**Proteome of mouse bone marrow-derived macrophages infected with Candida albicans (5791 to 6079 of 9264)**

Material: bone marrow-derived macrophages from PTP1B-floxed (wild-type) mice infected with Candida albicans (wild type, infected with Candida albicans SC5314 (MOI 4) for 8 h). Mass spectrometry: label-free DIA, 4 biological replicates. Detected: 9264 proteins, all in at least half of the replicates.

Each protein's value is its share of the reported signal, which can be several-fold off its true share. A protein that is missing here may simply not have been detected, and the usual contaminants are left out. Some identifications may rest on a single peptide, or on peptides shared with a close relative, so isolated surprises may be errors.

| Gene | Name | Organism | Amount (ppm) | Found in |
| --- | --- | --- | --- | --- |
| Polr2d | DNA-directed RNA polymerase II subunit RPB4 | Mus musculus | 5.5 | 4/4 |
| Atp11c | Phospholipid-transporting ATPase 11C | Mus musculus | 5.5 | 4/4 |
| PRP13 | Mitochondrial escape protein 2 | Candida albicans | 5.5 | 4/4 |
| MKK2 | Mitogen-activated protein kinase kinase | Candida albicans | 5.5 | 4/4 |
| Mcrip1 | Mapk-regulated corepressor-interacting protein 1 | Mus musculus | 5.4 | 4/4 |
| Man1b1 | Endoplasmic reticulum mannosyl-oligosaccharide 1,2-alpha-mannosidase | Mus musculus | 5.4 | 4/4 |
| Lrrc41 | Leucine-rich repeat-containing protein 41 | Mus musculus | 5.4 | 4/4 |
| Dpm3 | Dolichol-phosphate mannosyltransferase subunit 3 | Mus musculus | 5.4 | 4/4 |
| Rps6ka4 | Ribosomal protein S6 kinase alpha-4 | Mus musculus | 5.4 | 4/4 |
| orf19.11445 | Thioesterase domain-containing protein | Candida albicans | 5.4 | 4/4 |
| Dtnbp1 | Dysbindin | Mus musculus | 5.4 | 4/4 |
| Parp10 | Protein mono-ADP-ribosyltransferase PARP10 | Mus musculus | 5.4 | 4/4 |
| Pafah2 | Platelet-activating factor acetylhydrolase 2, cytoplasmic | Mus musculus | 5.4 | 4/4 |
| TRM1 | tRNA (guanine(26)-N(2))-dimethyltransferase | Candida albicans | 5.4 | 4/4 |
| Tank | TRAF family member-associated NF-kappa-B activator | Mus musculus | 5.4 | 4/4 |
| orf19.13054 | Methylglyoxal reductase (NADPH-dependent) | Candida albicans | 5.4 | 4/4 |
| Ythdf1 | YTH domain-containing family protein 1 | Mus musculus | 5.4 | 4/4 |
| Jup | Junction plakoglobin | Mus musculus | 5.4 | 4/4 |
| orf19.13932 | Uncharacterized protein | Candida albicans | 5.4 | 4/4 |
| Ostm1 | Osteopetrosis-associated transmembrane protein 1 | Mus musculus | 5.4 | 4/4 |
| Dicer1 | Endoribonuclease Dicer | Mus musculus | 5.4 | 4/4 |
| Lsm7 | U6 snRNA-associated Sm-like protein LSm7 | Mus musculus | 5.4 | 3/4 |
| orf19.10615 | DNA-directed RNA polymerase subunit | Candida albicans | 5.4 | 4/4 |
| Sfxn2 | Sideroflexin-2 | Mus musculus | 5.4 | 4/4 |
| Mrpl49 | Large ribosomal subunit protein mL49 | Mus musculus | 5.4 | 4/4 |
| orf19.446.2 | NADH dehydrogenase [ubiquinone] 1 beta subcomplex subunit 7 | Candida albicans | 5.4 | 4/4 |
| Exosc7 | Exosome complex exonuclease RRP42 | Mus musculus | 5.4 | 4/4 |
| RCF1 | Respiratory supercomplex factor 1, mitochondrial | Candida albicans | 5.4 | 4/4 |
| DOS2 | Dos2p | Candida albicans | 5.4 | 4/4 |
| orf19.14161 | Putative amidotransferase | Candida albicans | 5.4 | 4/4 |
| Pdpk1 | 3-phosphoinositide-dependent protein kinase 1 | Mus musculus | 5.4 | 4/4 |
| orf19.8651 | Nudix hydrolase domain-containing protein | Candida albicans | 5.3 | 4/4 |
| Peds1 | Plasmanylethanolamine desaturase 1 | Mus musculus | 5.3 | 4/4 |
| Tigar | Fructose-2,6-bisphosphatase TIGAR | Mus musculus | 5.3 | 4/4 |
| Ube2h | Ubiquitin-conjugating enzyme E2 H | Mus musculus | 5.3 | 4/4 |
| orf19.7160 | ANK_REP_REGION domain-containing protein | Candida albicans | 5.3 | 4/4 |
| Hfe | Hereditary hemochromatosis protein homolog | Mus musculus | 5.3 | 4/4 |
| Uhrf2 | E3 ubiquitin-protein ligase UHRF2 | Mus musculus | 5.3 | 4/4 |
| RBK1 | Ribokinase | Candida albicans | 5.3 | 4/4 |
| orf19.71 | PDZ GRASP-type domain-containing protein | Candida albicans | 5.3 | 4/4 |
| CCC1 | Ccc1p | Candida albicans | 5.3 | 4/4 |
| Tango2 | Transport and Golgi organization 2 homolog | Mus musculus | 5.3 | 4/4 |
| Zc3h4 | Zinc finger CCCH domain-containing protein 4 | Mus musculus | 5.3 | 4/4 |
| Itpkb | B2Kinase | Mus musculus | 5.3 | 4/4 |
| Spp1 | Osteopontin | Mus musculus | 5.3 | 4/4 |
| Pigu | GPI-anchor transamidase component PIGU | Mus musculus | 5.3 | 4/4 |
| Eed | Polycomb protein EED | Mus musculus | 5.3 | 4/4 |
| Tec | Tyrosine-protein kinase Tec | Mus musculus | 5.3 | 4/4 |
| orf19.7617 | Peptide alpha-N-acetyltransferase complex A subunit | Candida albicans | 5.3 | 4/4 |
| Idua | Alpha-L-iduronidase | Mus musculus | 5.3 | 4/4 |
| Bri3 | Membrane protein BRI3 | Mus musculus | 5.3 | 4/4 |
| Rgs19 | Regulator of G-protein signaling 19 | Mus musculus | 5.3 | 4/4 |
| Ncoa2 | Nuclear receptor coactivator 2 | Mus musculus | 5.3 | 2/4 |
| Rtf1 | RNA polymerase-associated protein RTF1 homolog | Mus musculus | 5.3 | 4/4 |
| orf19.12428 | Uncharacterized protein | Candida albicans | 5.3 | 4/4 |
| Tmem97 | Sigma intracellular receptor 2 | Mus musculus | 5.3 | 4/4 |
| TOP1 | DNA topoisomerase I | Candida albicans | 5.3 | 4/4 |
| orf19.11406 | Abhydrolase_3 domain-containing protein | Candida albicans | 5.3 | 4/4 |
| St3gal1 | CMP-N-acetylneuraminate-beta-galactosamide-alpha-2,3-sialyltransferase 1 | Mus musculus | 5.3 | 4/4 |
| Napsa | Napsin-A | Mus musculus | 5.3 | 4/4 |
| Prim1 | DNA primase small subunit | Mus musculus | 5.3 | 4/4 |
| Cox7c | Cytochrome c oxidase subunit 7C, mitochondrial | Mus musculus | 5.3 | 4/4 |
| NOP12 | Nucleolar protein 12 | Candida albicans | 5.3 | 4/4 |
| Xpo6 | Exportin-6 | Mus musculus | 5.2 | 4/4 |
| Kdelr1 | ER lumen protein-retaining receptor 1 | Mus musculus | 5.2 | 4/4 |
| COQ4 | Ubiquinone biosynthesis protein COQ4, mitochondrial | Candida albicans | 5.2 | 4/4 |
| Fadd | FAS-associated death domain protein | Mus musculus | 5.2 | 4/4 |
| Gde1 | Glycerophosphodiester phosphodiesterase 1 | Mus musculus | 5.2 | 4/4 |
| Rabggtb | Geranylgeranyl transferase type-2 subunit beta | Mus musculus | 5.2 | 4/4 |
| Vps13a | Intermembrane lipid transfer protein VPS13A | Mus musculus | 5.2 | 4/4 |
| Slc11a2 | Natural resistance-associated macrophage protein 2 | Mus musculus | 5.2 | 4/4 |
| Tfe3 | Transcription factor E3 | Mus musculus | 5.2 | 4/4 |
| Acp6 | Lysophosphatidic acid phosphatase type 6 | Mus musculus | 5.2 | 4/4 |
| orf19.11599 | Uncharacterized protein | Candida albicans | 5.2 | 4/4 |
| Mrps16 | Small ribosomal subunit protein bS16m | Mus musculus | 5.2 | 4/4 |
| orf19.6563.1 | Cytochrome c oxidase assembly factor 3 | Candida albicans | 5.2 | 4/4 |
| Rbm6 | RNA binding protein | Mus musculus | 5.2 | 4/4 |
| Fyco1 | FYVE and coiled-coil domain-containing protein 1 | Mus musculus | 5.2 | 4/4 |
| Arhgap15 | Rho GTPase-activating protein 15 | Mus musculus | 5.2 | 4/4 |
| Ppil4 | Peptidyl-prolyl cis-trans isomerase-like 4 | Mus musculus | 5.2 | 4/4 |
| orf19.13341 | Uncharacterized protein | Candida albicans | 5.2 | 4/4 |
| Hic2 | Hypermethylated in cancer 2 protein | Mus musculus | 5.2 | 4/4 |
| CKB1 | Casein kinase II subunit beta | Candida albicans | 5.2 | 4/4 |
| Mrpl40 | Large ribosomal subunit protein mL40 | Mus musculus | 5.2 | 4/4 |
| Cln6 | Q3Ceroid-lipofuscinosis, neuronal 6 | Mus musculus | 5.2 | 4/4 |
| CKS1 | Cyclin-dependent kinases regulatory subunit | Candida albicans | 5.2 | 4/4 |
| Gdap2 | Ganglioside-induced differentiation-associated protein 2 | Mus musculus | 5.2 | 4/4 |
| Qrich1 | Transcriptional regulator QRICH1 | Mus musculus | 5.2 | 4/4 |
| Gdf15 | Growth/differentiation factor 15 | Mus musculus | 5.2 | 4/4 |
| Timm10 | Mitochondrial import inner membrane translocase subunit Tim10 | Mus musculus | 5.2 | 4/4 |
| Gas6 | Growth arrest-specific protein 6 | Mus musculus | 5.2 | 4/4 |
| orf19.9593 | Diacylglycerol kinase | Candida albicans | 5.2 | 4/4 |
| MSF1 | phenylalanine--tRNA ligase | Candida albicans | 5.2 | 4/4 |
| Galnt1 | Polypeptide N-acetylgalactosaminyltransferase 1 | Mus musculus | 5.2 | 4/4 |
| orf19.12999 | L-methionine (R)-S-oxide reductase | Candida albicans | 5.2 | 4/4 |
| orf19.13428 | Elongation of fatty acids protein | Candida albicans | 5.1 | 4/4 |
| Snx7 | Sorting nexin-7 | Mus musculus | 5.1 | 4/4 |
| Fam76b | Protein FAM76B | Mus musculus | 5.1 | 4/4 |
| CAALFM_C504910WA | rRNA-processing protein EFG1 | Candida albicans | 5.1 | 4/4 |
| Reps2 | RalBP1-associated Eps domain-containing protein 2 | Mus musculus | 5.1 | 4/4 |
| MET8 | precorrin-2 dehydrogenase | Candida albicans | 5.1 | 4/4 |
| Ndufa3 | NADH dehydrogenase [ubiquinone] 1 alpha subcomplex subunit 3 | Mus musculus | 5.1 | 4/4 |
| Zc3hc1 | Zinc finger C3HC-type protein 1 | Mus musculus | 5.1 | 4/4 |
| Qtrt2 | Queuine tRNA-ribosyltransferase accessory subunit 2 | Mus musculus | 5.1 | 4/4 |
| BUD6 | Bud6p | Candida albicans | 5.1 | 4/4 |
| Rngtt | mRNA-capping enzyme | Mus musculus | 5.1 | 4/4 |
| Kif1c | Kinesin-like protein KIF1C | Mus musculus | 5.1 | 4/4 |
| POL5 | DNA-directed DNA polymerase | Candida albicans | 5.1 | 4/4 |
| Cln3 | Battenin | Mus musculus | 5.1 | 4/4 |
| orf19.11285 | Uncharacterized protein | Candida albicans | 5.1 | 4/4 |
| Asb15 | Ankyrin repeat and SOCS box protein 15 | Mus musculus | 5.1 | 2/4 |
| orf19.11836 | DUF4536 domain-containing protein | Candida albicans | 5.1 | 4/4 |
| Taco1 | Translational activator of cytochrome c oxidase 1 | Mus musculus | 5.1 | 4/4 |
| SHO1 | High osmolarity signaling protein SHO1 | Candida albicans | 5.1 | 4/4 |
| Thoc3 | THO complex subunit 3 | Mus musculus | 5.1 | 4/4 |
| Surf6 | Surfeit locus protein 6 | Mus musculus | 5.1 | 4/4 |
| Rhob | Rho-related GTP-binding protein RhoB | Mus musculus | 5.1 | 4/4 |
| CAB3 | Phosphopantothenoylcysteine decarboxylase complex subunit | Candida albicans | 5.1 | 4/4 |
| OCH1 | Initiation-specific alpha-1,6-mannosyltransferase | Candida albicans | 5.1 | 4/4 |
| Usp16 | Ubiquitin carboxyl-terminal hydrolase 16 | Mus musculus | 5.1 | 4/4 |
| Cox7b | Cytochrome c oxidase subunit 7B, mitochondrial | Mus musculus | 5 | 4/4 |
| Coa3 | Cytochrome c oxidase assembly factor 3 homolog, mitochondrial | Mus musculus | 5 | 4/4 |
| H3c1 | Histone H3.1 | Mus musculus | 5 | 4/4 |
| Cnn2 | Calponin-2 | Mus musculus | 5 | 4/4 |
| Slc8a1 | Sodium/calcium exchanger 1 | Mus musculus | 5 | 4/4 |
| Plcb2 | 1-phosphatidylinositol 4,5-bisphosphate phosphodiesterase beta-2 | Mus musculus | 5 | 4/4 |
| Ppwd1 | Peptidylprolyl isomerase domain and WD repeat-containing protein 1 | Mus musculus | 5 | 4/4 |
| HAT2 | Histone acetyltransferase type B subunit 2 | Candida albicans | 5 | 4/4 |
| Kdm2a | Lysine-specific demethylase 2A | Mus musculus | 5 | 4/4 |
| ERG28 | Ergosterol biosynthetic protein 28 | Candida albicans | 5 | 4/4 |
| Hmgn5 | High mobility group nucleosome-binding domain-containing protein 5 | Mus musculus | 5 | 4/4 |
| Zswim8 | Zinc finger SWIM domain-containing protein 8 | Mus musculus | 5 | 4/4 |
| orf19.13731 | Mitochondrial ATPase complex subunit ATP10 | Candida albicans | 5 | 4/4 |
| Kif23 | Kinesin-like protein KIF23 | Mus musculus | 5 | 4/4 |
| Ptgs1 | Prostaglandin G/H synthase 1 | Mus musculus | 5 | 4/4 |
| orf19.7603 | Cytochrome c oxidase assembly factor 6 | Candida albicans | 5 | 4/4 |
| Tmem160 | Transmembrane protein 160 | Mus musculus | 5 | 4/4 |
| Ddx56 | Probable ATP-dependent RNA helicase DDX56 | Mus musculus | 5 | 4/4 |
| orf19.11182 | LSM12 anticodon-binding domain-containing protein | Candida albicans | 5 | 4/4 |
| Ncaph | Condensin complex subunit 2 | Mus musculus | 5 | 4/4 |
| Bckdha | 2-oxoisovalerate dehydrogenase subunit alpha, mitochondrial | Mus musculus | 5 | 4/4 |
| Uqcr11 | Cytochrome b-c1 complex subunit 10 | Mus musculus | 5 | 4/4 |
| Hexim1 | Protein HEXIM1 | Mus musculus | 5 | 4/4 |
| DBP4 | ATP-dependent RNA helicase DBP4 | Candida albicans | 5 | 4/4 |
| CDS1 | Phosphatidate cytidylyltransferase | Candida albicans | 5 | 4/4 |
| orf19.9746 | L-type lectin-like domain-containing protein | Candida albicans | 5 | 4/4 |
| PHO89 | Phosphate transporter | Candida albicans | 5 | 4/4 |
| Cpq | Carboxypeptidase Q | Mus musculus | 5 | 4/4 |
| CAF16 | Putative ATP-binding cassette family ATPase | Candida albicans | 5 | 4/4 |
| NIP7 | 60S ribosome subunit biogenesis protein NIP7 | Candida albicans | 5 | 4/4 |
| Pelo | Protein pelota homolog | Mus musculus | 5 | 4/4 |
| orf19.7131 | TauD/TfdA-like domain-containing protein | Candida albicans | 5 | 4/4 |
| orf19.12711 | Uncharacterized protein | Candida albicans | 5 | 4/4 |
| AMO2 | Amine oxidase | Candida albicans | 5 | 4/4 |
| CCJ1 | J domain-containing protein | Candida albicans | 5 | 4/4 |
| Tom1l2 | TOM1-like protein 2 | Mus musculus | 5 | 4/4 |
| HAL21 | 3'(2'),5'-bisphosphate nucleotidase 1 | Candida albicans | 5 | 4/4 |
| Dhrs3 | Short-chain dehydrogenase/reductase 3 | Mus musculus | 5 | 4/4 |
| Ypel5 | Protein yippee-like 5 | Mus musculus | 5 | 4/4 |
| orf19.9108 | Uncharacterized protein | Candida albicans | 4.9 | 4/4 |
| Synj2bp | Synaptojanin-2-binding protein | Mus musculus | 4.9 | 4/4 |
| Yy1 | Transcriptional repressor protein YY1 | Mus musculus | 4.9 | 4/4 |
| MRD1 | Multiple RNA-binding domain-containing protein 1 | Candida albicans | 4.9 | 4/4 |
| TBP1 | TATA-box-binding protein | Candida albicans | 4.9 | 4/4 |
| Tbc1d24 | TBC1 domain family member 24 | Mus musculus | 4.9 | 4/4 |
| GDE1 | Glycerophosphocholine phosphodiesterase GDE1 | Candida albicans | 4.9 | 4/4 |
| Ctbs | Di-N-acetylchitobiase | Mus musculus | 4.9 | 4/4 |
| Saraf | Store-operated calcium entry-associated regulatory factor | Mus musculus | 4.9 | 4/4 |
| Gcsh | Glycine cleavage system H protein, mitochondrial | Mus musculus | 4.9 | 4/4 |
| CDL1 | Cdl1p | Candida albicans | 4.9 | 4/4 |
| Armt1 | Damage-control phosphatase ARMT1 | Mus musculus | 4.9 | 4/4 |
| Mtnd4 | NADH-ubiquinone oxidoreductase chain 4 | Mus musculus | 4.9 | 4/4 |
| Mrfap1 | MORF4 family-associated protein 1 | Mus musculus | 4.9 | 4/4 |
| Emp3 | Epithelial membrane protein 3 | Mus musculus | 4.9 | 4/4 |
| Dnph1 | 5-hydroxymethyl-dUMP N-hydrolase | Mus musculus | 4.9 | 4/4 |
| Ube2g1 | Ubiquitin-conjugating enzyme E2 G1 | Mus musculus | 4.9 | 4/4 |
| orf19.14158 | Enoyl reductase (ER) domain-containing protein | Candida albicans | 4.9 | 4/4 |
| Timm17b | Mitochondrial import inner membrane translocase subunit Tim17-B | Mus musculus | 4.9 | 4/4 |
| Gstz1 | Maleylacetoacetate isomerase | Mus musculus | 4.9 | 4/4 |
| Cers6 | Ceramide synthase 6 | Mus musculus | 4.9 | 4/4 |
| Crnkl1 | Crooked neck-like protein 1 | Mus musculus | 4.9 | 4/4 |
| Eef1akmt1 | EEF1A lysine methyltransferase 1 | Mus musculus | 4.9 | 4/4 |
| Ddx31 | ATP-dependent DNA helicase DDX31 | Mus musculus | 4.9 | 4/4 |
| Ppat | Amidophosphoribosyltransferase | Mus musculus | 4.9 | 4/4 |
| Dram2 | DNA damage-regulated autophagy modulator protein 2 | Mus musculus | 4.9 | 4/4 |
| Erg28 | Ergosterol biosynthetic protein 28 homolog | Mus musculus | 4.9 | 4/4 |
| Pkn2 | Serine/threonine-protein kinase N2 | Mus musculus | 4.9 | 4/4 |
| Fn3krp | Ketosamine-3-kinase | Mus musculus | 4.9 | 4/4 |
| Tmem11 | Transmembrane protein 11, mitochondrial | Mus musculus | 4.9 | 4/4 |
| orf19.10078 | aminoacyl-tRNA hydrolase | Candida albicans | 4.8 | 4/4 |
| Snx16 | Sorting nexin-16 | Mus musculus | 4.8 | 4/4 |
| Vhl | von Hippel-Lindau disease tumor suppressor | Mus musculus | 4.8 | 4/4 |
| Zfand6 | AN1-type zinc finger protein 6 | Mus musculus | 4.8 | 4/4 |
| ARL1 | Arf family GTPase | Candida albicans | 4.8 | 4/4 |
| Ccr1 | C-C chemokine receptor type 1 | Mus musculus | 4.8 | 4/4 |
| CNS1 | HSP70/90 family co-chaperone | Candida albicans | 4.8 | 4/4 |
| DOG1 | 2-deoxyglucose-6-phosphatase | Candida albicans | 4.8 | 4/4 |
| Rubcn | Run domain Beclin-1-interacting and cysteine-rich domain-containing protein | Mus musculus | 4.8 | 4/4 |
| PTK2 | Protein kinase | Candida albicans | 4.8 | 4/4 |
| Dnaaf5 | Dynein axonemal assembly factor 5 | Mus musculus | 4.8 | 4/4 |
| BFR2 | Protein BFR2 | Candida albicans | 4.8 | 4/4 |
| orf19.14031 | Phosphoribomutase | Candida albicans | 4.8 | 4/4 |
| Abhd11 | sn-1-specific diacylglycerol lipase ABHD11 | Mus musculus | 4.8 | 4/4 |
| orf19.12211 | Uncharacterized protein | Candida albicans | 4.8 | 4/4 |
| Znf706 | Zinc finger protein 706 | Mus musculus | 4.8 | 4/4 |
| SRO77 | Putative Rab GTPase-binding protein | Candida albicans | 4.8 | 4/4 |
| GIR2 | Gir2p | Candida albicans | 4.8 | 4/4 |
| orf19.14157 | NAD-dependent epimerase/dehydratase domain-containing protein | Candida albicans | 4.8 | 4/4 |
| MVP1 | Sorting nexin MVP1 | Candida albicans | 4.8 | 4/4 |
| Irgq | Immunity-related GTPase family Q protein | Mus musculus | 4.8 | 4/4 |
| orf19.9338 | Phosducin thioredoxin-like domain-containing protein | Candida albicans | 4.8 | 4/4 |
| Rapgef1 | A0A5F8Rap guanine nucleotide exchange factor (GEF) 1 | Mus musculus | 4.8 | 4/4 |
| orf19.13279 | Endoplasmic reticulum junction formation protein lunapark | Candida albicans | 4.8 | 4/4 |
| Plekhm2 | Pleckstrin homology domain-containing family M member 2 | Mus musculus | 4.8 | 4/4 |
| orf19.7593 | asparaginase | Candida albicans | 4.8 | 4/4 |
| Mtif2 | Translation initiation factor IF-2, mitochondrial | Mus musculus | 4.8 | 4/4 |
| Epg5 | Ectopic P granules protein 5 homolog | Mus musculus | 4.8 | 4/4 |
| orf19.13683 | Aldehyde dehydrogenase domain-containing protein | Candida albicans | 4.8 | 4/4 |
| Adi1 | Acireductone dioxygenase | Mus musculus | 4.8 | 4/4 |
| orf19.13342 | Peroxisomal membrane protein PMP47A | Candida albicans | 4.8 | 4/4 |
| Mrpl41 | Large ribosomal subunit protein mL41 | Mus musculus | 4.8 | 4/4 |
| BLM3 | Blm3p | Candida albicans | 4.8 | 4/4 |
| orf19.10993 | Uncharacterized protein | Candida albicans | 4.8 | 4/4 |
| Nf1 | Neurofibromin | Mus musculus | 4.8 | 4/4 |
| Chid1 | Chitinase domain-containing protein 1 | Mus musculus | 4.8 | 4/4 |
| orf19.8806 | E3 ubiquitin-protein ligase listerin | Candida albicans | 4.8 | 4/4 |
| Nob1 | RNA-binding protein NOB1 | Mus musculus | 4.8 | 4/4 |
| Cnnm3 | Metal transporter CNNM3 | Mus musculus | 4.8 | 4/4 |
| Nipbl | Nipped-B-like protein | Mus musculus | 4.8 | 4/4 |
| DRS2 | Phospholipid-transporting ATPase | Candida albicans | 4.7 | 4/4 |
| Pak3 | Serine/threonine-protein kinase PAK 3 | Mus musculus | 4.7 | 4/4 |
| Gabpa | GA-binding protein alpha chain | Mus musculus | 4.7 | 4/4 |
| Gpkow | G-patch domain and KOW motifs-containing protein | Mus musculus | 4.7 | 4/4 |
| orf19.11206 | FKBP12-associated protein 1 | Candida albicans | 4.7 | 4/4 |
| orf19.8368 | Nucleocytoplasmic transporter | Candida albicans | 4.7 | 4/4 |
| orf19.10405 | Uncharacterized protein | Candida albicans | 4.7 | 4/4 |
| Bcl7b | B-cell CLL/lymphoma 7 protein family member B | Mus musculus | 4.7 | 4/4 |
| orf19.11353 | Uncharacterized protein | Candida albicans | 4.7 | 4/4 |
| OPT4 | Opt4p | Candida albicans | 4.7 | 4/4 |
| Trappc2 | Trafficking protein particle complex subunit 2 | Mus musculus | 4.7 | 4/4 |
| Micos10 | MICOS complex subunit Mic10 | Mus musculus | 4.7 | 4/4 |
| SSF1 | rRNA-binding ribosome biosynthesis protein | Candida albicans | 4.7 | 4/4 |
| orf19.9711 | Uncharacterized protein | Candida albicans | 4.7 | 4/4 |
| Gbp6 | Guanylate-binding protein 6 | Mus musculus | 4.7 | 4/4 |
| Nop53 | Ribosome biogenesis protein NOP53 | Mus musculus | 4.7 | 4/4 |
| Macrod1 | ADP-ribose glycohydrolase MACROD1 | Mus musculus | 4.7 | 4/4 |
| Gng2 | Guanine nucleotide-binding protein G(I)/G(S)/G(O) subunit gamma-2 | Mus musculus | 4.7 | 4/4 |
| Tbc1d10a | TBC1 domain family member 10A | Mus musculus | 4.7 | 4/4 |
| Nvl | Nuclear valosin-containing protein-like | Mus musculus | 4.7 | 4/4 |
| Mrpl2 | Large ribosomal subunit protein uL2m | Mus musculus | 4.7 | 4/4 |
| Mrpl10 | Large ribosomal subunit protein uL10m | Mus musculus | 4.7 | 4/4 |
| Slc4a1ap | E9Solute carrier family 4 (anion exchanger), member 1, adaptor protein | Mus musculus | 4.7 | 4/4 |
| GNP2 | Amino acid permease/ SLC12A domain-containing protein | Candida albicans | 4.7 | 4/4 |
| Nudt14 | Uridine diphosphate glucose pyrophosphatase NUDT14 | Mus musculus | 4.7 | 4/4 |
| INO80 | Chromatin-remodeling ATPase INO80 | Candida albicans | 4.7 | 4/4 |
| Rab19 | Ras-related protein Rab-19 | Mus musculus | 4.7 | 4/4 |
| SCT1 | Bifunctional glycerol-3-phosphate/glycerone-phosphate O-acyltransferase | Candida albicans | 4.7 | 4/4 |
| COG6 | Conserved oligomeric Golgi complex subunit 6 | Candida albicans | 4.7 | 4/4 |
| Atg12 | Ubiquitin-like protein ATG12 | Mus musculus | 4.7 | 4/4 |
| Zdhhc13 | Palmitoyltransferase ZDHHC13 | Mus musculus | 4.7 | 4/4 |
| Coq8b | Atypical kinase COQ8B, mitochondrial | Mus musculus | 4.7 | 4/4 |
| orf19.13363 | RBR-type E3 ubiquitin transferase | Candida albicans | 4.7 | 3/4 |
| Gna12 | Guanine nucleotide-binding protein subunit alpha-12 | Mus musculus | 4.7 | 4/4 |
| CBK1 | Serine/threonine-protein kinase CBK1 | Candida albicans | 4.7 | 4/4 |
| orf19.7673 | Small nuclear ribonucleoprotein Sm D1 | Candida albicans | 4.7 | 4/4 |
| MYO1 | Myosin 1 | Candida albicans | 4.6 | 4/4 |
| Rab5if | GEL complex subunit OPTI | Mus musculus | 4.6 | 4/4 |
| Mon1b | Vacuolar fusion protein MON1 homolog B | Mus musculus | 4.6 | 4/4 |
| Dennd5a | DENN domain-containing protein 5A | Mus musculus | 4.6 | 4/4 |
| MCU1 | Mcu1p | Candida albicans | 4.6 | 4/4 |
| Scyl3 | Protein-associating with the carboxyl-terminal domain of ezrin | Mus musculus | 4.6 | 4/4 |
| Golga7 | Golgin subfamily A member 7 | Mus musculus | 4.6 | 4/4 |
| Lrrc8a | Volume-regulated anion channel subunit LRRC8A | Mus musculus | 4.6 | 4/4 |
| ERG8 | Phosphomevalonate kinase | Candida albicans | 4.6 | 4/4 |
| Gpn1 | GPN-loop GTPase 1 | Mus musculus | 4.6 | 4/4 |
| COX11 | Cox11p | Candida albicans | 4.6 | 4/4 |
| orf19.7519 | Uncharacterized protein | Candida albicans | 4.6 | 4/4 |
| Serpinb1a | Leukocyte elastase inhibitor A | Mus musculus | 4.6 | 4/4 |
| Bpnt2 | Golgi-resident adenosine 3',5'-bisphosphate 3'-phosphatase | Mus musculus | 4.6 | 4/4 |
| SET2 | Histone-lysine N-methyltransferase, H3 lysine-36 specific | Candida albicans | 4.6 | 4/4 |
| Znf512 | Zinc finger protein 512 | Mus musculus | 4.6 | 4/4 |
| Mrpl22 | Large ribosomal subunit protein uL22m | Mus musculus | 4.6 | 4/4 |
| SAP190 | Uncharacterized protein | Candida albicans | 4.6 | 4/4 |
| Sfr1 | Swi5-dependent recombination DNA repair protein 1 homolog | Mus musculus | 4.6 | 4/4 |
| Kcnn4 | Intermediate conductance calcium-activated potassium channel protein 4 | Mus musculus | 4.6 | 4/4 |
| Cryzl2 | Quinone oxidoreductase-like protein 2 | Mus musculus | 4.6 | 4/4 |
| Tmem19 | Transmembrane protein 19 | Mus musculus | 4.6 | 4/4 |
| Ptpro | Receptor-type tyrosine-protein phosphatase O | Mus musculus | 4.6 | 4/4 |
| Rimoc1 | RAB7A-interacting MON1-CCZ1 complex subunit 1 | Mus musculus | 4.6 | 4/4 |